Title: Polar metabolites of date palm (Phoenix dactylifera) fruit by positive-mode LC-MS

Mature date fruits (peel and flesh) from many varieties and countries of origin were extracted with methanol and analysed by reversed-phase liquid chromatography–tandem mass spectrometry in positive ion mode. The fruits came from two collections of differing post-harvest history: dried marketed dates and fresh dates from the palm. Values are pooled across varieties.

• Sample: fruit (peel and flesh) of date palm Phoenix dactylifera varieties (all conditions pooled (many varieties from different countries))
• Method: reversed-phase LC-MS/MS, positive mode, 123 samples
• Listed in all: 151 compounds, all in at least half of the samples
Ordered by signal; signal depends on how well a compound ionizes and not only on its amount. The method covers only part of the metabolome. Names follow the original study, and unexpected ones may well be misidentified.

Metabolite,Detected in
Proline,123/123
Adenine,123/123
Choline,123/123
2-Piperidinone,62/123
Phenylalanine,123/123
GABA,123/123
Pipecolic acid,123/123
Nicotinic acid,123/123
Pantothenic acid,123/123
Guanosine,123/123
Glutathione disulfide,112/123
Tyrosine,123/123
Valine,123/123
Phytosphingosine,123/123
N-Acetylarginine,123/123
Isoleucine,123/123
2-Aminoadipic acid,123/123
Uracil,123/123
Betaine,123/123
Nicotinic acid riboside (tentative),123/123
Glutamine,123/123
Cytidine,123/123
Adenosine,123/123
Leucine,123/123
Arginine,122/123
LPC 16:0,123/123
Pyroglutamine (tentative),123/123
Sorbitol or Mannitol,71/123
5-Hydroxymethylfurfural,108/123
4-Guanidinobutanoic acid,123/123
N-Acetylglutamine,123/123
2'-O-Methyladenosine,123/123
Aspartic acid,123/123
Glycerophosphocholine,120/123
Serotonin,115/123
Xanthine,123/123
N-Acetylproline,123/123
Tryptophan,123/123
Syringaldehyde,123/123
Citrulline,105/123
Threonine,123/123
Isoferulic acid,123/123
Pyridoxine,123/123
Glutamic acid,123/123
N-Acetyl-3-methylhistidine (tentative),123/123
S-Methylglutathione,119/123
"3,4,5-Trimethoxycinnamic acid",123/123
gamma-Glutamylglutamine,116/123
5-Aminovaleric acid,117/123
N6-Methyladenosine,123/123
N-Acetylasparagine,122/123
N6-Carbamoylthreonyladenosine,123/123
7-Methylguanosine,123/123
LPC 18:0,122/123
"N2,N2-Dimethylguanosine",112/123
trans-4-Hydroxyproline,122/123
1-Methyladenosine,123/123
N-Acetylhistidine,123/123
Sinapaldehyde,123/123
Rutin,122/123
ADMA or SDMA,119/123
3-Hydroxyisovalerylcarnitine,120/123
1-Methylguanosine,123/123
LPC 18:1,117/123
Quercetin 3-glucoside,121/123
Guanine,122/123
Phenethylamine or 1-Phenylethylamine,123/123
Nicotinamide,120/123
gamma-Glutamylphenylalanine,119/123
LPC 16:0 (tentative),99/123
"N6,N6-Dimethyladenosine",122/123
Xanthosine,123/123
N-Methylproline,122/123
Sphinganine,123/123
N2-Methylguanosine,71/123
N-Acetylalanine,123/123
"Adenosine 2',3'-cyclic phosphate",109/123
Stearoyl ethanolamide,123/123
4-Acetamidobutanoic acid,119/123
gamma-Glutamylalanine,123/123
Sphingosine,123/123
LPC 18:2,91/123
LPC 17:0,103/123
"Guanosine 2',3'-cyclic phosphate",109/123
"3,4-Dimethoxycinnamic acid",114/123
Tiglylglycine,117/123
N-Acetyl-1-methylhistidine (tentative),113/123
7-Methylguanine,107/123
N-Acetylleucine,123/123
1-Aminocyclopentanecarboxylic acid,123/123
gamma-Glutamylvaline,106/123
N-Acetylvaline,123/123
gamma-Glutamylleucine,108/123
N6-Acetyllysine,109/123
2'-AMP,104/123
LPC 18:1 (tentative),67/123
Lysine,62/123
Coniferyl aldehyde,62/123
1-Methyladenine,119/123
N-Acetylputrescine,95/123
Serylleucine,71/123
Loganic acid,123/123
Procyanidin B2,84/123
Glycylproline,105/123
Asparagylleucine,71/123
Epicatechin,99/123
LPC 15:0 (tentative),62/123
gamma-Glutamylisoleucine (tentative),109/123
Riboflavin,117/123
gamma-Glutamyl-2-aminobutyric acid,106/123
Luteolin 7-glucoside,107/123
N-Acetylglutamic acid,118/123
LPC 18:0 (tentative),82/123
Histidylleucine,67/123
N-Acetylisoleucine,123/123
Threonylleucine,71/123
Nicotinamide riboside (tentative),66/123
Phosphocholine,72/123
Pyridoxal,122/123
N-Acetylserine,71/123
gamma-Glutamyltryptophan,89/123
Valylvaline,70/123
Glycylleucine,67/123
Alanylleucine,68/123
Glutaminylleucine,68/123
Valylthreonine,70/123
Asparagylvaline,63/123
Valylglutamic acid,66/123
Valylleucine,70/123
Valylisoleucine,70/123
Leu-Pro,71/123
Tyramine,64/123
Naringenin,114/123
Serylvaline,63/123
Gly-Phe,70/123
Threonylvaline,69/123
AMP,64/123
Serylthyrosine,64/123
Isovitexin,93/123
N-Acetyltryptophan,102/123
Threonylphenylalanine,66/123
Alanylisoleucine,66/123
Tyrosylisoleucine,71/123
Serylisoleucine (tentative),64/123
Alanyltryptophan,65/123
Thr-Ile,66/123
Naringenin 7-glucoside,91/123
Alanylphenylalanine,67/123
Leucylmethionine,69/123
Isoleucylvaline,68/123
Valylphenylalanine,65/123

Proline, an amino acid that many plants accumulate in response to drying and osmotic stress, heads the list, followed by adenine and choline. Free amino acids, nucleosides and many short dipeptides and gamma-glutamyl peptides are detected. Phenolics such as rutin, quercetin 3-glucoside and procyanidin B2 appear lower down.